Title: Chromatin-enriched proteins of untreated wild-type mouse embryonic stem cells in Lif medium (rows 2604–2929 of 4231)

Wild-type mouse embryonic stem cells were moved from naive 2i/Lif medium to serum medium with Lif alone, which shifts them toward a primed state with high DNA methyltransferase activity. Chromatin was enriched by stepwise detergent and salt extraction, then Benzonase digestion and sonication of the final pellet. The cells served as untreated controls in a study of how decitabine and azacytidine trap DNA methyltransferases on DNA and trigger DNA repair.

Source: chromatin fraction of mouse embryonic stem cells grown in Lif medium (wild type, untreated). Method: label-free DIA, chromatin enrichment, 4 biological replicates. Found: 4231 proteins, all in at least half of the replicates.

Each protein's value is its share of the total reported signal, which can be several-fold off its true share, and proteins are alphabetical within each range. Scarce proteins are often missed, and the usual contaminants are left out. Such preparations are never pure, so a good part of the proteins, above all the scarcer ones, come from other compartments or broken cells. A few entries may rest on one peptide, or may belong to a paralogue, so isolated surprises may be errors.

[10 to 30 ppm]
gene	protein name	known location
Aarsd1	Alanyl-tRNA editing protein Aarsd1	cytoplasm
Acot9	Acyl-coenzyme A thioesterase 9, mitochondrial	mitochondrion
Adh5	Alcohol dehydrogenase class-3	cytoplasm
Afdn	Afadin	cell junction and adherens junction
Ahsa1	Activator of 90 kDa heat shock protein ATPase homolog 1	cytoplasm and cytosol
Akap11	A kinase anchor protein 11	
Ank3	Ankyrin-3	cytoplasm and cytoskeleton
Araf	Serine/threonine-protein kinase A-Raf	
Arid4b	AT-rich interactive domain-containing protein 4B	nucleus
Arl6ip6	ADP-ribosylation factor-like protein 6-interacting protein 6	nucleus
Atxn2l	Ataxin-2-like protein	membrane and cytoplasm
Babam2	BRISC and BRCA1-A complex member 2	cytoplasm and nucleus
Bag1	BAG family molecular chaperone regulator 1	nucleus and cytoplasm
Bckdk	Branched-chain alpha-ketoacid dehydrogenase kinase	mitochondrion
Birc5	Baculoviral IAP repeat-containing protein 5	cytoplasm and nucleus
Bola2	BolA-like protein 2	cytoplasm and nucleus
Bub1b	Mitotic checkpoint serine/threonine-protein kinase BUB1 beta	cytoplasm and nucleus
Cand2	Cullin-associated NEDD8-dissociated protein 2	nucleus
Cbr1	Carbonyl reductase [NADPH] 1	cytoplasm
Cc2d1a	Coiled-coil and C2 domain-containing protein 1A	cytoplasm and nucleus
Ccnc	Cyclin-C	nucleus
Ccnk	Cyclin-K	nucleus
Ccnt1	Cyclin-T1	nucleus
Cdk17	Cyclin-dependent kinase 17	
Cdyl2	Chromodomain Y-like protein 2	nucleus
Cep162	Centrosomal protein of 162 kDa	cytoplasm and cytoskeleton
Cep68	Centrosomal protein of 68 kDa	cytoplasm and cytoskeleton
Cip2a	Protein CIP2A	cytoplasm and chromosome
Cisd2	CDGSH iron-sulfur domain-containing protein 2	endoplasmic reticulum and mitochondrion
Cpne1	Copine-1	nucleus and cytoplasm
Cpne3	Copine-3	nucleus and cytoplasm
Ctsz	Cathepsin Z	lysosome
Cul1	Cullin-1	
Cwc27	Spliceosome-associated protein CWC27 homolog	nucleus
Dad1	Dolichyl-diphosphooligosaccharide--protein glycosyltransferase subunit DAD1	endoplasmic reticulum
Dbnl	Drebrin-like protein	cytoplasm and cytoskeleton
Dctn3	Dynactin subunit 3	cytoplasm and cytoskeleton
Dlg2	Disks large homolog 2	cell membrane and postsynaptic density
Dnajb11	DnaJ homolog subfamily B member 11	endoplasmic reticulum
Dnm2	Dynamin-2	cytoplasm and cytoskeleton
Dusp10	Dual specificity protein phosphatase 10	cytoplasm and nucleus
Dyrk1a	Dual specificity tyrosine-phosphorylation-regulated kinase 1A	nucleus
Efhd1	EF-hand domain-containing protein D1	mitochondrion
Eif1	Eukaryotic translation initiation factor 1	cytoplasm
Eif2b1	Translation initiation factor eIF2B subunit alpha	cytoplasm and cytosol
Eif3h	Eukaryotic translation initiation factor 3 subunit H	cytoplasm
Eif4b	Eukaryotic translation initiation factor 4B	
Eif4enif1	Eukaryotic translation initiation factor 4E transporter	cytoplasm and nucleus
Elf3	ETS-related transcription factor Elf-3	cytoplasm and nucleus
Enox1	Ecto-NOX disulfide-thiol exchanger 1	cell membrane and secreted
Etf1	Eukaryotic peptide chain release factor subunit 1	cytoplasm
Fabp5	Fatty acid-binding protein 5	cytoplasm and nucleus
Fancf	Fanconi anemia group F protein	nucleus
Fat1	FAT atypical cadherin 1	
Fhl1	Four and a half LIM domains protein 1	cytoplasm and nucleus
Fkbp8	Peptidyl-prolyl cis-trans isomerase FKBP8	mitochondrion
Fkbp9	Peptidyl-prolyl cis-trans isomerase FKBP9	endoplasmic reticulum
Flnc	Filamin-C	cytoplasm and membrane
Foxk1	Forkhead box protein K1	nucleus and cytoplasm
Gclm	Glutamate--cysteine ligase regulatory subunit	
Gins3	DNA replication complex GINS protein PSF3	nucleus and chromosome
Gm14401	Predicted gene 14401	
Gm35315	Predicted gene, 35315	
Gon4l	GON-4-like protein	nucleus
Gse1	Genetic suppressor element 1	
Gstm1	Glutathione S-transferase Mu 1	cytoplasm
Gtpbp1	GTP-binding protein 1	cytoplasm
Hal	Histidine ammonia-lyase	
Haus3	HAUS augmin-like complex subunit 3	cytoplasm and cytoskeleton
Hax1	HCLS1-associated protein X-1	mitochondrion and endoplasmic reticulum
Hcfc2	Host cell factor 2	cytoplasm and nucleus
Hdac3	Histone deacetylase 3	nucleus and chromosome
Herc2	E3 ubiquitin-protein ligase HERC2	cytoplasm and cytoskeleton
Hs2st1	Heparan sulfate 2-O-sulfotransferase 1	Golgi
Idh3b	Isocitrate dehydrogenase [NAD] subunit, mitochondrial	
Itprid2	Protein ITPRID2	cytoplasm
Kat2a	Histone acetyltransferase KAT2A	nucleus and chromosome
Kdm4a	Lysine-specific demethylase 4A	nucleus
Kmt2d	Histone-lysine N-methyltransferase 2D	nucleus
Kpna3	Importin subunit alpha-4	cytoplasm and nucleus
Lipt1	Lipoyl amidotransferase LIPT1, mitochondrial	mitochondrion
Lrch2	Leucine-rich repeat and calponin homology domain-containing protein 2	
Luc7l2	Putative RNA-binding protein Luc7-like 2	nucleus and nucleoplasm
Maea	E3 ubiquitin-protein transferase MAEA	cytoplasm and nucleus
Mdm1	Nuclear protein MDM1	nucleus and cytoplasm
Med26	Mediator of RNA polymerase II transcription subunit 26	nucleus
Mlh1	DNA mismatch repair protein Mlh1	nucleus and chromosome
Mpdu1	Mannose-P-dolichol utilization defect 1 protein	membrane
Mri1	Methylthioribose-1-phosphate isomerase	cytoplasm and nucleus
Mrm1	rRNA methyltransferase 1, mitochondrial	mitochondrion
Mrpl40	Large ribosomal subunit protein mL40	mitochondrion
Mtcl1	Microtubule cross-linking factor 1	lateral cell membrane and apical cell membrane
Mybl2	Myb-related protein B	nucleus
Myc	Myc proto-oncogene protein	nucleus and nucleoplasm
Myo6	Unconventional myosin-VI	Golgi and nucleus
Naca	Nascent polypeptide-associated complex subunit alpha, muscle-specific form	cytoplasm and nucleus
Ncoa2	Nuclear receptor coactivator 2	nucleus
Ndc80	Kinetochore protein NDC80 homolog	nucleus and chromosome
Ndufa9	NADH dehydrogenase [ubiquinone] 1 alpha subcomplex subunit 9, mitochondrial	mitochondrion
Ndufs3	NADH dehydrogenase [ubiquinone] iron-sulfur protein 3, mitochondrial	mitochondrion
Nfx1	Transcriptional repressor NF-X1	nucleus
Nkapd1	NKAP domain containing 1	
Nodal	Nodal	secreted
Nsdhl	Sterol-4-alpha-carboxylate 3-dehydrogenase, decarboxylating	endoplasmic reticulum and lipid droplet
Nsfl1c	NSFL1 cofactor p47	nucleus and Golgi
Nsmce1	Non-structural maintenance of chromosomes element 1 homolog	nucleus and chromosome
Nudc	Nuclear migration protein nudC	cytoplasm and cytoskeleton
Nufip2	FMR1-interacting protein NUFIP2	nucleus and cytoplasm
Ogg1	N-glycosylase/DNA lyase	nucleus and nucleoplasm
Pakap	PALM2-AKAP2 fusion protein	apical cell membrane
Pax8	Paired box protein Pax-8	nucleus
Pc	Pyruvate carboxylase, mitochondrial	mitochondrion
Pcyt1a	Choline-phosphate cytidylyltransferase A	cytoplasm and cytosol
Pfkp	ATP-dependent 6-phosphofructokinase, platelet type	cytoplasm
Pipox	Peroxisomal sarcosine oxidase	peroxisome
Plaa	Phospholipase A-2-activating protein	nucleus and cytoplasm
Pnpt1	Polyribonucleotide nucleotidyltransferase 1, mitochondrial	cytoplasm and mitochondrion
Pof1b	Protein POF1B	cell junction and tight junction
Polr3g	DNA-directed RNA polymerase III subunit RPC7	nucleus and cytoplasm
Ppcs	Phosphopantothenate--cysteine ligase	
Ppil4	Peptidyl-prolyl cis-trans isomerase-like 4	nucleus
Ppp1r8	Nuclear inhibitor of protein phosphatase 1	nucleus
Ppp2r5a	Serine/threonine-protein phosphatase 2A 56 kDa regulatory subunit alpha isoform	cytoplasm and nucleus
Ppp4r1	Serine/threonine-protein phosphatase 4 regulatory subunit 1	
Prcc	Papillary Renal Cell carcinoma (Translocation-associated)	
Psmc6	26S proteasome regulatory subunit 10B	cytoplasm and nucleus
Psmd4	26S proteasome non-ATPase regulatory subunit 4	
Rab23	Ras-related protein Rab-23	cell membrane and cytoplasm
Rab6a	Ras-related protein Rab-6A	Golgi and cytoplasmic vesicle
Ranbp3	Ran-binding protein 3	cytoplasm and nucleus
Rap1a/Rap1b	Ras-related protein Rap-1A	cell membrane and cell junction
Rcn1	Reticulocalbin-1	endoplasmic reticulum
Rcn2	Reticulocalbin-2	endoplasmic reticulum
Rhpn2	Rhophilin-2	cytoplasm and perinuclear region
Rnaset2a/Rnaset2b	Ribonuclease T2-A	secreted and lysosome
Rnf111	E3 ubiquitin-protein ligase Arkadia	nucleus and cytoplasm
Rraga	Ras-related GTP-binding protein A	cytoplasm and nucleus
Rrn3	RNA polymerase I-specific transcription initiation factor RRN3	nucleus and nucleolus
Rtf1	RNA polymerase-associated protein RTF1 homolog	nucleus and nucleoplasm
Sbf1	Myotubularin-related protein 5	cytoplasm and perinuclear region
Septin9	Septin-9	cytoplasm and cytoskeleton
Sirt1	NAD-dependent protein deacetylase sirtuin-1	nucleus and pml body
Slc25a16	Solute carrier family 25 member 16	mitochondrion
Slf1	SMC5-SMC6 complex localization factor protein 1	nucleus and cytoplasm
Smyd5	Protein-lysine N-trimethyltransferase SMYD5	cytoplasm
Sntb2	Beta-2-syntrophin	membrane and cytoplasmic vesicle
Snx3	Sorting nexin-3	early endosome and cytoplasmic vesicle
Sqstm1	Sequestosome-1	cytoplasmic vesicle and autophagosome
Srek1	Splicing regulatory glutamine/lysine-rich protein 1	nucleus
Stt3a	Dolichyl-diphosphooligosaccharide--protein glycosyltransferase subunit STT3A	endoplasmic reticulum
Tbcb	Tubulin-folding cofactor B	cytoplasm and cytoskeleton
Tbx1	T-box transcription factor TBX1	nucleus
Tdg	G/T mismatch-specific thymine DNA glycosylase	nucleus
Tmem254	Transmembrane protein 254	membrane
Tusc3	Dolichyl-diphosphooligosaccharide--protein glycosyltransferase subunit TUSC3	endoplasmic reticulum
Uba6	Ubiquitin-like modifier-activating enzyme 6	
Uggt1	UDP-glucose:glycoprotein glucosyltransferase 1	endoplasmic reticulum
Upf3a	UPF3 regulator of nonsense transcripts homolog A (Yeast)	
Usp34	Ubiquitin carboxyl-terminal hydrolase 34	
Vat1	Synaptic vesicle membrane protein VAT-1 homolog	cytoplasm and mitochondrion
Vps4b	Vacuolar protein sorting-associated protein 4B	late endosome membrane
Wars1	Tryptophan--tRNA ligase, cytoplasmic	cytoplasm
Washc5	WASH complex subunit 5	cytoplasm and cytosol
Wdr48	WD repeat-containing protein 48	nucleus and cytoplasm
Xpot	Exportin-T	nucleus and cytoplasm
Ydjc	Carbohydrate deacetylase	
Zc3h10	Zinc finger CCCH domain-containing protein 10	nucleus
Zcchc7	Zinc finger CCHC domain-containing protein 7	nucleus and nucleolus
Zmat2	Zinc finger matrin-type protein 2	nucleus

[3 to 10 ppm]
symbol	name	known location
Abcf3	ATP-binding cassette sub-family F member 3	
Abcg2	Broad substrate specificity ATP-binding cassette transporter ABCG2	cell membrane and apical cell membrane
Abr	Active breakpoint cluster region-related protein	cell projection and dendritic spine
Acp6	Lysophosphatidic acid phosphatase type 6	mitochondrion
Ahsa2	Activator of 90 kDa heat shock protein ATPase homolog 2	
Ankrd10	Ankyrin repeat domain-containing protein 10	
Anxa1	Annexin A1	nucleus and cytoplasm
Anxa3	Annexin A3	
Aopep	Aminopeptidase O	nucleus and nucleolus
Ap3b1	AP-3 complex subunit beta-1	cytoplasmic vesicle and clathrin-coated vesicle membrane
Ap3m1	AP-3 complex subunit mu-1	Golgi and cytoplasmic vesicle membrane
Arhgap23	Rho GTPase-activating protein 23	
Arhgap39	Rho GTPase-activating protein 39	nucleus
Arhgap42	Rho GTPase-activating protein 42	
Arhgef7	Rho guanine nucleotide exchange factor 7	cell junction and focal adhesion
Arpc5	Actin-related protein 2/3 complex subunit 5	cytoplasm and cytoskeleton
Asf1a	Histone chaperone ASF1A	nucleus and chromosome
Atp1a1	Sodium/potassium-transporting ATPase subunit alpha-1	cell membrane and basolateral cell membrane
Bod1l	Biorientation of chromosomes in cell division protein 1-like 1	chromosome
Calm1/Calm2/Calm3	Calmodulin-1	cytoplasm and cytoskeleton
Cbarp	Voltage-dependent calcium channel beta subunit-associated regulatory protein	cytoplasmic vesicle and secretory vesicle
Ccnt2	Cyclin-T2	cytoplasm and perinuclear region
Cep295	Centrosomal protein of 295 kDa	cytoplasm and cytoskeleton
Cep70	Centrosomal protein of 70 kDa	cytoplasm and cytoskeleton
Cep97	Centrosomal protein of 97 kDa	cytoplasm and cytoskeleton
Chmp2b	Charged multivesicular body protein 2b	cytoplasm and cytosol
Clk2	Dual specificity protein kinase CLK2	nucleus
Coasy	Bifunctional coenzyme A synthase	cytoplasm and mitochondrion
Cul7	Cullin-7	cytoplasm and cytoskeleton
Cyc1	Cytochrome c1, heme protein, mitochondrial	mitochondrion
Cyp51a1	Lanosterol 14-alpha demethylase	endoplasmic reticulum and microsome membrane
Dedd	Death effector domain-containing protein	cytoplasm and nucleus
Dlat	Dihydrolipoyllysine-residue acetyltransferase component of pyruvate dehydrogenase complex, mitochondrial	mitochondrion
Dlg5	Disks large homolog 5	cell junction and cell membrane
Dlgap5	Disks large-associated protein 5	nucleus and cytoplasm
Dot1l	Histone-lysine N-methyltransferase, H3 lysine-79 specific	
Dpp3	Dipeptidyl peptidase 3	cytoplasm and cytosol
Dtl	Denticleless protein homolog	nucleus and cytoplasm
Eea1	Early endosome antigen 1	cytoplasm and early endosome membrane
Eif2d	Eukaryotic translation initiation factor 2D	cytoplasm
Elf1	ETS-related transcription factor Elf-1	nucleus
Emc2	ER membrane protein complex subunit 2	endoplasmic reticulum
Eme1	Structure-specific endonuclease subunit EME1	nucleus and nucleolus
Epha2	Ephrin type-A receptor 2	cell membrane and cell projection
Eras	GTPase ERas	cell membrane
Exoc2	Exocyst complex component 2	midbody and midbody ring
Exoc3	Exocyst complex component 3	cytoplasm and perinuclear region
Exoc8	Exocyst complex component 8	cytoplasm and perinuclear region
Faap100	Fanconi anemia core complex-associated protein 100	nucleus
Faf2	FAS-associated factor 2	cytoplasm and lipid droplet
Fancg	Fanconi anemia group G protein homolog	nucleus
Far1	Fatty acyl-CoA reductase 1	peroxisome
Fgf2	Fibroblast growth factor 2	secreted and nucleus
Fgf4	Fibroblast growth factor 4	secreted
Fryl	FRY like transcription coactivator	
Gars1	Glycine--tRNA ligase	cytoplasm and mitochondrion
Gcat	2-amino-3-ketobutyrate coenzyme A ligase, mitochondrial	mitochondrion and nucleus
Gfer	FAD-linked sulfhydryl oxidase ALR	mitochondrion
Ggt1	Gamma-glutamyltransferase 1	
Glg1	Golgi apparatus protein 1	cell membrane and Golgi
Glod4	Glyoxalase domain-containing protein 4	mitochondrion
Gm14444	Predicted gene 14444	
Gpank1	G patch domain and ankyrin repeat-containing protein 1	
Gpd1l	Glycerol-3-phosphate dehydrogenase 1-like protein	cytoplasm
Haus4	HAUS augmin-like complex subunit 4	cytoplasm and cytoskeleton
Hmces	Abasic site processing protein HMCES	chromosome
Hmgb1	High mobility group protein B1	nucleus and cytoplasm
Ipo9	Importin-9	cytoplasm and nucleus
Jakmip3	Janus kinase and microtubule-interacting protein 3	Golgi
Kdm6a	Lysine-specific demethylase 6A	nucleus
Knl1	Outer kinetochore KNL1 complex subunit KNL1	nucleus and chromosome
Ktn1	Kinectin	endoplasmic reticulum
Lss	Lanosterol synthase	endoplasmic reticulum
Mad2l1bp	MAD2L1-binding protein	nucleus and nucleoplasm
Mafk	Transcription factor MafK	nucleus
Mageb16	Melanoma-associated antigen B16	
Map7d1	MAP7 domain-containing protein 1	cytoplasm and cytoskeleton
Mapk1	Mitogen-activated protein kinase 1	cytoplasm and cytoskeleton
Med12	Mediator of RNA polymerase II transcription subunit 12	nucleus
Mnat1	CDK-activating kinase assembly factor MAT1	nucleus
Mrpl18	Large ribosomal subunit protein uL18m	mitochondrion
Mrpl27	Large ribosomal subunit protein bL27m	mitochondrion
Mrps9	Small ribosomal subunit protein uS9m	mitochondrion
Mtfr1l	Mitochondrial fission regulator 1-like	mitochondrion
Naa35	N-alpha-acetyltransferase 35, NatC auxiliary subunit	cytoplasm
Nabp2	SOSS complex subunit B1	nucleus
Ndufs1	NADH-ubiquinone oxidoreductase 75 kDa subunit, mitochondrial	mitochondrion
Nid2	Nidogen-2	secreted and extracellular space
Nktr	NK-tumor recognition protein	cell membrane
Nudt14	Uridine diphosphate glucose pyrophosphatase NUDT14	cytoplasm
Ogdhl	2-oxoglutarate dehydrogenase-like, mitochondrial	
Osbpl1a	Oxysterol-binding protein-related protein 1	late endosome
Palm3	Paralemmin-3	cytoplasm and cell membrane
Parg	Poly(ADP-ribose) glycohydrolase	nucleus
Pdia5	Protein disulfide-isomerase A5	endoplasmic reticulum
Pdrg1	P53 and DNA damage regulated 1	
Pfdn2	Prefoldin subunit 2	nucleus and cytoplasm
Pi4ka	Phosphatidylinositol 4-kinase alpha	cytoplasm and cell membrane
Plekha5	Pleckstrin homology domain containing, family A member 5	
Ppp4c	Serine/threonine-protein phosphatase 4 catalytic subunit	cytoplasm and nucleus
Prpf39	Pre-mRNA-processing factor 39	nucleus
Psmd6	26S proteasome non-ATPase regulatory subunit 6	
Ptpn13	Tyrosine-protein phosphatase non-receptor type 13	
Rab35	Ras-related protein Rab-35	cell membrane and membrane
Rad51	DNA repair protein RAD51 homolog 1	nucleus and cytoplasm
Rbfa	Putative ribosome-binding factor A, mitochondrial	mitochondrion
Reep4	Receptor expression-enhancing protein 4	endoplasmic reticulum
Rex2	Reduced expression 2	
Rhot1	Mitochondrial Rho GTPase 1	mitochondrion
Rpusd3	Mitochondrial mRNA pseudouridine synthase Rpusd3	mitochondrion
Rpusd4	Pseudouridylate synthase RPUSD4, mitochondrial	mitochondrion and nucleus
Sec23b	Protein transport protein Sec23B	cytoplasmic vesicle and copii-coated vesicle membrane
Serpinh1	Serpin H1	endoplasmic reticulum
Sh3bgrl3	SH3 domain-binding glutamic acid-rich-like protein 3	cytoplasm and cytosol
Six4	Homeobox protein SIX4	nucleus and cytoplasm
Slc25a13	Electrogenic aspartate/glutamate antiporter SLC25A13, mitochondrial	mitochondrion
Slc27a4	Long-chain fatty acid transport protein 4	endoplasmic reticulum
Slu7	Pre-mRNA-splicing factor SLU7	nucleus and cytoplasm
Smpd1	Sphingomyelin phosphodiesterase	lysosome and lipid droplet
Sptlc2	Serine palmitoyltransferase 2	endoplasmic reticulum
Srgap2	SLIT-ROBO Rho GTPase-activating protein 2	cell membrane and cell projection
Stat3	Signal transducer and activator of transcription 3	cytoplasm and nucleus
Stk38	Serine/threonine-protein kinase 38	nucleus and cytoplasm
Suclg1	Succinate--CoA ligase [ADP/GDP-forming] subunit alpha, mitochondrial	mitochondrion
Sufu	Suppressor of fused homolog	cytoplasm and nucleus
Sugt1	Protein SGT1 homolog	cytoplasm and nucleus
Taf12	Transcription initiation factor TFIID subunit 12	nucleus
Tbc1d2b	TBC1 domain family member 2B	early endosome
Tbl1xr1	F-box-like/WD repeat-containing protein TBL1XR1	nucleus
Tdp1	Tyrosyl-DNA phosphodiesterase 1	nucleus and cytoplasm
Tigd2	Tigger transposable element-derived protein 2	nucleus
Tnrc6a	Trinucleotide repeat-containing gene 6A protein	cytoplasm and p-body
Top3b	DNA topoisomerase 3-beta-1	
Trmt1	tRNA (guanine(26)-N(2))-dimethyltransferase	mitochondrion and nucleus
Tro	Melanoma-associated antigen D1	
Tsr1	Pre-rRNA-processing protein TSR1 homolog	nucleus and nucleolus
Tubgcp3	Gamma-tubulin complex component 3	cytoplasm and cytoskeleton
Ube2c	Ubiquitin-conjugating enzyme E2 C	
Ube3a	Ubiquitin-protein ligase E3A	cytoplasm and nucleus
Ube3b	Ubiquitin-protein ligase E3B	postsynaptic density
Ubfd1	Ubiquitin domain-containing protein UBFD1	
Ubxn7	UBX domain-containing protein 7	nucleus
Uck2	Uridine-cytidine kinase 2	
Usp15	Ubiquitin carboxyl-terminal hydrolase 15	cytoplasm and nucleus
Vrk2	Serine/threonine-protein kinase VRK2	cytoplasm and endoplasmic reticulum
Whr1	Winged helix repair factor 1	nucleus
Wwc2	Protein WWC2	cytoplasm and cytosol
Xlr5c	X-linked lymphocyte-regulated protein 5C	nucleus and chromosome
Ythdf1	YTH domain-containing family protein 1	cytoplasm and p-body
Zbtb17	Zinc finger and BTB domain-containing protein 17	nucleus
Zbtb39	Zinc finger and BTB domain containing 39	
Zc3h3	Zinc finger CCCH domain-containing protein 3	nucleus
Zcchc8	Zinc finger CCHC domain-containing protein 8	nucleus and nucleoplasm
Znf319	Zinc finger protein 319	nucleus
Znf445	Zinc finger protein 445	nucleus
Znf451	E3 SUMO-protein ligase ZNF451	nucleus and pml body
Znf496	Zinc finger protein 496	nucleus